## BP0683 (4,5-dihydroxyphthalate decarboxylase) in Bordetella pertussis [Q7W018]

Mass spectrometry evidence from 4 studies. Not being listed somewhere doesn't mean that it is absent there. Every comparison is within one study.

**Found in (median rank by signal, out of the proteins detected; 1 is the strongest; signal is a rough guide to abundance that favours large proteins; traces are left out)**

cultured cells; #77 of 1500 (4 studies, 72 to 450)

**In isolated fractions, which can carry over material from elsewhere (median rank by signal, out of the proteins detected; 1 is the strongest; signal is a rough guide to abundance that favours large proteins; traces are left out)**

cultured cells, culture medium; #170 of 710 (1 study)

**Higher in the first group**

Bordetella pertussis Tohama I cells grown in Stainer-Scholte medium | 50 mM MgSO4 modulating conditions vs non-modulating conditions, in wild type | 1.8-fold (n=5)

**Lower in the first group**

Bordetella pertussis Tohama I cultured in Steiner-Scholte medium | iron-depleted vs iron-replete medium, wild type | 4.2-fold (n=4)
Bordetella pertussis Tohama I cultured in Steiner-Scholte medium | iron-depleted vs iron-replete medium, hfq mutant | 4.1-fold (n=4)